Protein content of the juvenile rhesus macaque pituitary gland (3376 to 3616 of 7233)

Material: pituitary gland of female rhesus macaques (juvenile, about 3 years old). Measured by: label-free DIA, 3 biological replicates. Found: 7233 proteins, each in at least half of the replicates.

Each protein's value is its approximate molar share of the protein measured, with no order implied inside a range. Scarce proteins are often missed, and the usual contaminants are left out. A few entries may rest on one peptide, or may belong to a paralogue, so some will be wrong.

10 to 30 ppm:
{"Id": "A0A1D5Q5Y1", "Name": ""}
{"Id": "A0A1D5Q736", "Name": ""}
{"Id": "A0A1D5Q7G4", "Name": ""}
{"Id": "A0A1D5Q851", "Name": ""}
{"Id": "A0A1D5Q8U3", "Name": ""}
{"Id": "A0A1D5Q911", "Name": ""}
{"Id": "A0A1D5Q938", "Name": ""}
{"Id": "A0A1D5QA49", "Name": ""}
{"Id": "A0A1D5QDZ5", "Name": ""}
{"Id": "A0A1D5QE57", "Name": ""}
{"Id": "A0A1D5QJS5", "Name": ""}
{"Id": "A0A1D5QMJ9", "Name": ""}
{"Id": "A0A1D5QQL7", "Name": ""}
{"Id": "A0A1D5QRD4", "Name": ""}
{"Id": "A0A1D5QSP8", "Name": ""}
{"Id": "A0A1D5QSX5", "Name": ""}
{"Id": "A0A1D5QTZ4", "Name": ""}
{"Id": "A0A1D5QUD4", "Name": ""}
{"Id": "A0A1D5QW16", "Name": ""}
{"Id": "A0A1D5QXU3", "Name": ""}
{"Id": "A0A1D5QZD8", "Name": ""}
{"Id": "A0A1D5R0S0", "Name": ""}
{"Id": "A0A1D5R143", "Name": ""}
{"Id": "A0A1D5R2A8", "Name": ""}
{"Id": "A0A1D5R5S1", "Name": ""}
{"Id": "A0A1D5RAX2", "Name": ""}
{"Id": "A0A1D5REJ0", "Name": ""}
{"Id": "A0A1D5RK85", "Name": ""}
{"Id": "ABCC4", "Name": "Multidrug resistance-associated protein 4"}
{"Id": "ABI1", "Name": "Abl interactor 1"}
{"Id": "ADI1", "Name": "Acireductone dioxygenase"}
{"Id": "AKAP13", "Name": "A-kinase anchor protein 13"}
{"Id": "ANAPC2", "Name": "Anaphase-promoting complex subunit 2"}
{"Id": "ANK3", "Name": "Ankyrin 3"}
{"Id": "ARL15", "Name": "ADP-ribosylation factor-like protein 15"}
{"Id": "ARMC6", "Name": "Armadillo repeat-containing protein 6"}
{"Id": "ARMCX2", "Name": "Armadillo repeat containing X-linked 2"}
{"Id": "ASCC3", "Name": "Activating signal cointegrator 1 complex subunit 3"}
{"Id": "ATP6V0C", "Name": "V-type proton ATPase proteolipid subunit"}
{"Id": "ATP8A2", "Name": "Phospholipid-transporting ATPase"}
{"Id": "ATXN3", "Name": "ubiquitinyl hydrolase 1"}
{"Id": "BBS2", "Name": "Bardet-Biedl syndrome 2 protein homolog"}
{"Id": "BCAR1", "Name": "BCAR1 scaffold protein, Cas family member"}
{"Id": "BIRC6", "Name": "Dual E2 ubiquitin-conjugating enzyme/E3 ubiquitin-protein ligase BIRC6"}
{"Id": "BRK1", "Name": "Protein BRICK1"}
{"Id": "CBS", "Name": "Cystathionine beta-synthase"}
{"Id": "CCBL1", "Name": "Kynurenine--oxoglutarate transaminase 1"}
{"Id": "CCDC25", "Name": "Coiled-coil domain-containing protein 25"}
{"Id": "CDC73", "Name": "Parafibromin"}
{"Id": "CLIC4", "Name": "Chloride intracellular channel protein"}
{"Id": "COG2", "Name": "Conserved oligomeric Golgi complex subunit 2"}
{"Id": "COG6", "Name": "Conserved oligomeric Golgi complex subunit 6"}
{"Id": "CORO1A", "Name": "Coronin"}
{"Id": "CPT1A", "Name": "Carnitine O-palmitoyltransferase 1, liver isoform"}
{"Id": "CSNK2A2", "Name": "Casein kinase II subunit alpha"}
{"Id": "CSTF3", "Name": "Cleavage stimulation factor subunit 3"}
{"Id": "CTNNA2", "Name": "Catenin alpha-2"}
{"Id": "CWF19L1", "Name": "CWF19-like protein 1"}
{"Id": "CYBC1", "Name": "Essential for reactive oxygen species protein"}
{"Id": "CYGB", "Name": "Cytoglobin"}
{"Id": "DENND10", "Name": "DENN domain containing 10"}
{"Id": "DENND1A", "Name": "DENN domain containing 1A"}
{"Id": "DIAPH1", "Name": "Protein diaphanous homolog 1"}
{"Id": "DNAJC2", "Name": "DnaJ homolog subfamily C member 2"}
{"Id": "DOCK11", "Name": "Dedicator of cytokinesis 11"}
{"Id": "DPH5", "Name": "diphthine methyl ester synthase"}
{"Id": "DPY19L1", "Name": "Dpy-19 like C-mannosyltransferase 1"}
{"Id": "DUSP23", "Name": "Dual specificity protein phosphatase 23"}
{"Id": "ECD", "Name": "Ecdysoneless cell cycle regulator"}
{"Id": "EFEMP2", "Name": "EGF-containing fibulin-like extracellular matrix protein 2"}
{"Id": "EGK_00472", "Name": "Protein 4.1"}
{"Id": "EGK_01965", "Name": "BAT2 N-terminal domain-containing protein"}
{"Id": "EGK_05213", "Name": "Latent-transforming growth factor beta-binding protein 1"}
{"Id": "EGK_05658", "Name": "LIM and senescent cell antigen-like-containing domain protein"}
{"Id": "EGK_05886", "Name": "7-dehydrocholesterol reductase"}
{"Id": "EGK_06622", "Name": "E3 ubiquitin-protein ligase TRIM21"}
{"Id": "EGK_10308", "Name": "procollagen galactosyltransferase"}
{"Id": "EGK_14006", "Name": "Armadillo repeat-containing protein 10"}
{"Id": "EGK_15679", "Name": "Proton-coupled zinc antiporter SLC30A9, mitochondrial"}
{"Id": "EGK_16049", "Name": "HCV F-transactivated protein 1"}
{"Id": "EGK_16235", "Name": "Kynurenine/alpha-aminoadipate aminotransferase, mitochondrial"}
{"Id": "EGK_16363", "Name": "Delta-catenin"}
{"Id": "EGK_18412", "Name": "Large ribosomal subunit protein P1"}
{"Id": "EGK_18505", "Name": "Serpin domain-containing protein"}
{"Id": "EGK_18630", "Name": "Ig-like domain-containing protein"}
{"Id": "EGK_19708", "Name": "Catechol O-methyltransferase domain-containing protein 1"}
{"Id": "EGK_19726", "Name": "SEC24 homolog C, COPII coat complex component"}
{"Id": "EGK_19777", "Name": "ATP-dependent RNA helicase SUPV3L1, mitochondrial"}
{"Id": "EGK_21029", "Name": "Iduronate 2-sulfatase"}
{"Id": "EML4", "Name": "Echinoderm microtubule-associated protein-like 4"}
{"Id": "EPS8L2", "Name": "Epidermal growth factor receptor kinase substrate 8-like protein 2"}
{"Id": "EXT2", "Name": "1-aminocyclopropane-1-carboxylate synthase-like protein 1"}
{"Id": "F6QAL8", "Name": ""}
{"Id": "F6R238", "Name": ""}
{"Id": "F6RJP2", "Name": ""}
{"Id": "F6SXG0", "Name": ""}
{"Id": "F6T0F9", "Name": ""}
{"Id": "F6T360", "Name": ""}
{"Id": "F6TW34", "Name": "Conserved oligomeric Golgi complex subunit 8"}
{"Id": "F7AGC5", "Name": ""}
{"Id": "F7B0I7", "Name": ""}
{"Id": "F7DP42", "Name": ""}
{"Id": "F7G3M3", "Name": ""}
{"Id": "F7H7B1", "Name": ""}
{"Id": "F7H8A9", "Name": ""}
{"Id": "F7HGC3", "Name": ""}
{"Id": "F7HI13", "Name": ""}
{"Id": "FABP7", "Name": "Fatty acid binding protein 7"}
{"Id": "FAM120C", "Name": "Family with sequence similarity 120 member C"}
{"Id": "FAM177A1", "Name": "Family with sequence similarity 177 member A1"}
{"Id": "FAM8A1", "Name": "Family with sequence similarity 8 member A1"}
{"Id": "FBLL1", "Name": "Fibrillarin like 1"}
{"Id": "FHIP2B", "Name": "FHF complex subunit HOOK interacting protein 2B"}
{"Id": "FLVCR1", "Name": "Choline/ethanolamine transporter FLVCR1"}
{"Id": "FMR1", "Name": "Fragile X messenger ribonucleoprotein 1"}
{"Id": "FOXRED1", "Name": "FAD-dependent oxidoreductase domain-containing protein 1"}
{"Id": "FXYD3", "Name": "FXYD domain-containing ion transport regulator"}
{"Id": "GALNT16", "Name": "Polypeptide N-acetylgalactosaminyltransferase"}
{"Id": "GAS6", "Name": "Growth arrest-specific protein 6"}
{"Id": "GATAD2B", "Name": "GATA zinc finger domain containing 2B"}
{"Id": "GET4", "Name": "Golgi to ER traffic protein 4 homolog"}
{"Id": "GFRA1", "Name": "GDNF family receptor alpha-1"}
{"Id": "GLOD5", "Name": "Glyoxalase domain-containing protein 5"}
{"Id": "GNL3", "Name": "Guanine nucleotide-binding protein-like 3"}
{"Id": "GNPNAT1", "Name": "Glucosamine 6-phosphate N-acetyltransferase"}
{"Id": "GTF2B", "Name": "Transcription initiation factor IIB"}
{"Id": "H9G187", "Name": ""}
{"Id": "HEBP2", "Name": "Heme-binding protein 2"}
{"Id": "HEXIM1", "Name": "HEXIM P-TEFb complex subunit 1"}
{"Id": "HIF1AN", "Name": "Hypoxia-inducible factor 1-alpha inhibitor"}
{"Id": "HSPA1A", "Name": "Heat shock 70 kDa protein 1A/1B"}
{"Id": "I2CY82", "Name": ""}
{"Id": "IGFBP7", "Name": "Insulin-like growth factor-binding protein 7"}
{"Id": "IQSEC2", "Name": "IQ motif and Sec7 domain ArfGEF 2"}
{"Id": "IRF2BP1", "Name": "Interferon regulatory factor 2-binding protein 1"}
{"Id": "JAKMIP2", "Name": "Janus kinase and microtubule interacting protein 2"}
{"Id": "KCTD12", "Name": "BTB/POZ domain-containing protein KCTD12"}
{"Id": "KIAA1598", "Name": "Shootin-1"}
{"Id": "KLHDC4", "Name": "Kelch domain containing 4"}
{"Id": "KPNA3", "Name": "Importin subunit alpha"}
{"Id": "LGALSL", "Name": "Galectin"}
{"Id": "LOC100424620", "Name": "Survival Motor Neuron Gemin2-binding domain-containing protein"}
{"Id": "LOC694538", "Name": "Guanylate binding protein 3"}
{"Id": "LOC706480", "Name": "Nucleosome assembly protein 1-like 1"}
{"Id": "LOC712324", "Name": "COMM domain containing 4"}
{"Id": "LSR", "Name": "Lipolysis stimulated lipoprotein receptor"}
{"Id": "Mamu-DRA1", "Name": "MHC class II antigen"}
{"Id": "MAP4K4", "Name": "non-specific serine/threonine protein kinase"}
{"Id": "MAPK12", "Name": "mitogen-activated protein kinase"}
{"Id": "MAPK13", "Name": "Mitogen-activated protein kinase 13"}
{"Id": "MARCHF5", "Name": "E3 ubiquitin-protein ligase MARCHF5"}
{"Id": "MBP", "Name": "Myelin basic protein"}
{"Id": "MCUR1", "Name": "Mitochondrial calcium uniporter regulator 1"}
{"Id": "MRPL18", "Name": "Large ribosomal subunit protein uL18m"}
{"Id": "MRPL19", "Name": "Large ribosomal subunit protein bL19m"}
{"Id": "MRPL38", "Name": "Large ribosomal subunit protein mL38"}
{"Id": "MRPS11", "Name": "Small ribosomal subunit protein uS11m"}
{"Id": "MRPS33", "Name": "Small ribosomal subunit protein mS33"}
{"Id": "MTR", "Name": "Methionine synthase"}
{"Id": "MVK", "Name": "Mevalonate kinase"}
{"Id": "NCDN", "Name": "Neurochondrin"}
{"Id": "NEK7", "Name": "NEK6-subfamily protein kinase"}
{"Id": "NEK9", "Name": "Serine/threonine-protein kinase Nek9"}
{"Id": "NOP10", "Name": "H/ACA ribonucleoprotein complex subunit 3"}
{"Id": "NUP214", "Name": "Nuclear pore complex protein Nup214"}
{"Id": "OPA3", "Name": "Optic atrophy 3 protein isoform b"}
{"Id": "PAAF1", "Name": "Proteasomal ATPase-associated factor 1"}
{"Id": "PABPC5", "Name": "Polyadenylate-binding protein 5"}
{"Id": "PARP4", "Name": "Poly [ADP-ribose] polymerase"}
{"Id": "PCK2", "Name": "Phosphoenolpyruvate carboxykinase [GTP], mitochondrial"}
{"Id": "PCSK2", "Name": "Neuroendocrine convertase 2"}
{"Id": "PFAS", "Name": "Phosphoribosylformylglycinamidine synthase"}
{"Id": "PGGT1B", "Name": "Geranylgeranyl transferase type-1 subunit beta"}
{"Id": "PGLYRP2", "Name": "Peptidoglycan recognition protein 2"}
{"Id": "PITPNM1", "Name": "Membrane-associated phosphatidylinositol transfer protein 1 isoform a"}
{"Id": "PLEKHB1", "Name": "Pleckstrin homology domain containing B1"}
{"Id": "POLR3C", "Name": "DNA-directed RNA polymerase III subunit RPC3"}
{"Id": "PRPF3", "Name": "U4/U6 small nuclear ribonucleoprotein Prp3"}
{"Id": "PTCD2", "Name": "Pentatricopeptide repeat-containing protein 2, mitochondrial"}
{"Id": "PYCR2", "Name": "Pyrroline-5-carboxylate reductase"}
{"Id": "RAB33A", "Name": "small monomeric GTPase"}
{"Id": "RAB6B", "Name": "Ras-related protein Rab-6B"}
{"Id": "RAP2B", "Name": "Ras-related protein Rap-2"}
{"Id": "RBM28", "Name": "RNA-binding protein 28"}
{"Id": "REXO2", "Name": "Oligoribonuclease, mitochondrial"}
{"Id": "RNF170", "Name": "E3 ubiquitin-protein ligase RNF170"}
{"Id": "RNF20", "Name": "E3 ubiquitin protein ligase"}
{"Id": "RNF40", "Name": "E3 ubiquitin protein ligase"}
{"Id": "RTN4IP1", "Name": "NAD(P)H oxidoreductase RTN4IP1, mitochondrial"}
{"Id": "RWDD4", "Name": "RWD domain containing 4"}
{"Id": "SCGN", "Name": "Secretagogin"}
{"Id": "SCPEP1", "Name": "Carboxypeptidase"}
{"Id": "SEC61G", "Name": "Protein transport protein Sec61 subunit gamma"}
{"Id": "SENP8", "Name": "Sentrin-specific protease 8"}
{"Id": "SF3B5", "Name": "Splicing factor 3B subunit 5"}
{"Id": "SGTB", "Name": "Small glutamine-rich tetratricopeptide repeat-containing protein beta"}
{"Id": "SIN3A", "Name": "Paired amphipathic helix protein Sin3a"}
{"Id": "SLC22A17", "Name": "Solute carrier family 22 member 17"}
{"Id": "SLC25A20", "Name": "Mitochondrial carnitine/acylcarnitine carrier protein"}
{"Id": "SLC39A3", "Name": "DIRAS family GTPase 1"}
{"Id": "SLC50A1", "Name": "Sugar transporter SWEET1"}
{"Id": "SLC6A17", "Name": "Transporter"}
{"Id": "SLC9A3R2", "Name": "Na(+)/H(+) exchange regulatory cofactor NHE-RF2 isoform a"}
{"Id": "SMARCA5", "Name": "SWI/SNF related, matrix associated, actin dependent regulator of chromatin, subfamily a, member 5"}
{"Id": "SMCHD1", "Name": "Structural maintenance of chromosomes flexible hinge domain-containing protein 1"}
{"Id": "SORL1", "Name": "Sortilin-related receptor"}
{"Id": "SPON2", "Name": "Spondin-2"}
{"Id": "STAM", "Name": "Signal transducing adapter molecule 1"}
{"Id": "STX16", "Name": "Aminopeptidase like 1"}
{"Id": "STX2", "Name": "Syntaxin-2"}
{"Id": "STX4", "Name": "Syntaxin-4"}
{"Id": "SUCO", "Name": "SUN domain-containing ossification factor"}
{"Id": "SUN2", "Name": "SUN domain-containing protein 2 isoform b"}
{"Id": "SURF1", "Name": "SURF1-like protein"}
{"Id": "SYNGR3", "Name": "Synaptogyrin"}
{"Id": "TBC1D25", "Name": "TBC1 domain family member 25"}
{"Id": "TCOF1", "Name": "Treacle"}
{"Id": "TES", "Name": "Testin"}
{"Id": "TFB1M", "Name": "rRNA adenine N(6)-methyltransferase"}
{"Id": "TMEM258", "Name": "Dolichyl-diphosphooligosaccharide-protein glycosyltransferase subunit TMEM258"}
{"Id": "TMOD1", "Name": "Tropomodulin-1"}
{"Id": "TPD52L1", "Name": "TPD52 like 1"}
{"Id": "TPMT", "Name": "Thiopurine S-methyltransferase"}
{"Id": "TRAPPC11", "Name": "Trafficking protein particle complex subunit 11"}
{"Id": "TRAPPC12", "Name": "Trafficking protein particle complex subunit 12"}
{"Id": "TSC22D1", "Name": "TSC22 domain family protein 1"}
{"Id": "TSG101", "Name": "Tumor susceptibility 101"}
{"Id": "TTI1", "Name": "TELO2 interacting protein 1"}
{"Id": "UBR3", "Name": "E3 ubiquitin-protein ligase"}
{"Id": "UCKL1", "Name": "Uridine-cytidine kinase"}
{"Id": "UNC119B", "Name": "Protein unc-119 homolog B"}
{"Id": "USP13", "Name": "Ubiquitin carboxyl-terminal hydrolase"}
{"Id": "VPS13A", "Name": "Vacuolar protein sorting 13 homolog A"}
{"Id": "VPS26C", "Name": "Vacuolar protein sorting-associated protein 26C"}
{"Id": "VPS28", "Name": "Vacuolar protein sorting-associated protein 28 homolog"}
{"Id": "WASH1", "Name": "WAS protein family homolog 1"}
{"Id": "WDFY1", "Name": "WD repeat and FYVE domain-containing protein 1"}
{"Id": "WDR13", "Name": "WD repeat-containing protein 13"}
{"Id": "WDR48", "Name": "WD repeat-containing protein 48"}
{"Id": "WDR5", "Name": "WD repeat domain 5"}
{"Id": "ZC3H14", "Name": "Zinc finger CCCH domain-containing protein 14"}